**CYP74A Allene oxide synthase, chloroplastic, Arabidopsis thaliana**

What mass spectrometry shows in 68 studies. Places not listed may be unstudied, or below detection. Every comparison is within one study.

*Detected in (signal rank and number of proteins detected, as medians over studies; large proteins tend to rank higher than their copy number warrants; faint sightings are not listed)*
leaf epidermis — no. 120 of 3700 (1 study)
leaf epidermis (Arabidopsis thaliana with Fusarium graminearum) — no. 120 of 3600 (1 study)
shoot — no. 240 of 4400 (5 studies, 210 to 550)
rosette — no. 250 of 2500 (5 studies, 150 to 1600)
leaf — no. 230 of 2100 (17 studies, middle half 130 to 340)
whole plant — no. 720 of 4800 (4 studies, 240 to 1900)
seedling — no. 700 of 4500 (16 studies, middle half 370 to 1300)
seedling (Arabidopsis thaliana with Actinacidiphila cocklensis) — no. 1000 of 2400 (1 study)
root — no. 1800 of 5700 (6 studies, 520 to 3400)
seedling (Arabidopsis thaliana with Actinacidiphila bryophytorum) — no. 1200 of 2400 (1 study)
seed — no. 3100 of 7800 (1 study)

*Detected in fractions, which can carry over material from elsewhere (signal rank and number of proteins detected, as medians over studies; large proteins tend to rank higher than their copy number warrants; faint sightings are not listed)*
thylakoid, stroma lamellae — no. 11 of 410 (1 study)
leaf, chloroplasts — no. 20 of 1400 (1 study)
leaf, thylakoid BN-PAGE band 1 — no. 18 of 460 (1 study)
thylakoid, grana — no. 27 of 240 (1 study)
shoot, thylakoids — no. 96 of 2600 (1 study)
leaf, thylakoid membranes — no. 74 of 1100 (3 studies, 73 to 80)
leaf, thylakoid BN-PAGE band 3 — no. 44 of 380 (1 study)
leaf, thylakoid BN-PAGE band 2 — no. 53 of 440 (1 study)
leaf, soluble fraction — no. 140 of 2000 (2 studies, 60 to 230)
leaf, cell wall — no. 300 of 2300 (1 study)
leaf, membranes — no. 320 of 2000 (2 studies, 99 to 550)
leaf, ammonium sulfate fraction — no. 320 of 1300 (1 study)

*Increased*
dry seeds of Arabidopsis thaliana; YFP-AFP2 overexpression vs Col-0 wild type: 7.1× (n=3)
whole seedlings of Arabidopsis thaliana Col-0 grown 3 days in the dark; 24 h white light vs 0 h (etiolated): 2.2× (n=3)
whole seedlings of Arabidopsis thaliana Col-0 grown 3 days in the dark; 48 h white light vs 0 h (etiolated): 4.4× (n=3)
whole seedlings of Arabidopsis thaliana Col-0 grown 3 days in the dark; 72 h white light vs 0 h (etiolated): 7.7× (n=3)
whole seedlings of Arabidopsis thaliana Col-0 grown 3 days in the dark; 96 h white light vs 0 h (etiolated): 11× (n=3)
12-day-old Arabidopsis thaliana seedlings; snap33-1 mutant vs wild type: 2.8× (n=3)
Arabidopsis thaliana cell suspension cultures; light-grown vs dark-grown: 32× (n=4)
Arabidopsis thaliana Col-0 plants; carbon starvation vs control with carbon: 1.6× (n=4)
Arabidopsis thaliana Col-0 plants; nitrogen starvation vs control with nitrogen: 1.8× (n=4)
Arabidopsis thaliana plants; nitrogen starvation vs control with nitrogen, in atg5 knockout: 2.1× (n=4)
Arabidopsis thaliana plants; nitrogen starvation vs control with nitrogen, in atg7 knockout: 2.1× (n=4)
Arabidopsis thaliana plants; nitrogen starvation vs control with nitrogen, in atg8 nine-gene mutant: 1.8× (n=4)

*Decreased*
leaves of mature rosette of Arabidopsis thaliana; ciaf1-1 mutant vs wild type Col-0: 1.5× (n=2)
leaves of Arabidopsis thaliana; amiNAA10 knockdown vs wild type: 3.4× (n=3)
leaves of 28-day-old Arabidopsis thaliana plants; pNHP1 line vs wild type: 2.8× (n=3)
leaves of 28-day-old Arabidopsis thaliana plants; pNHP2 line vs wild type: 2.5× (n=3)
seedlings of Arabidopsis thaliana Col-0; gun1-101 clpc1 double mutant (20 days) vs wild type (11 days): 2.4× (n=3)
3-day-old Arabidopsis thaliana seedlings; bpg2-2 mutant vs wild type: 3.9× (n=3)
6-day-old Arabidopsis thaliana Col-0 seedlings; lincomycin vs untreated, in Col-0: 5.4× (n=3)
6-day-old Arabidopsis thaliana gun1-102 mutant seedlings; lincomycin vs untreated, in gun1-102 mutant: 3.4× (n=3)

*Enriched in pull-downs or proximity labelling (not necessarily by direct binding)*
anti-GFP pull-downs from three-week-old Arabidopsis thaliana plants; SWP73B-YFP pull-down vs YFP-only control: 2.7× (n=6)
anti-GFP pull-downs from three-week-old Arabidopsis thaliana plants; SWP73A-YFP pull-down vs YFP-only control: 2.7× (n=6)
streptavidin pull-downs of biotinylated proteins from Arabidopsis thaliana seedlings; Turbo-FMT pull-down vs Turbo-YFP pull-down: 4.6× (n=3)
anti-GFP pull-downs from 3-week-old Arabidopsis thaliana plants; AtMC3-GFP pull-down vs wild-type (no GFP) pull-down, both well-watered: 6.1× (n=4)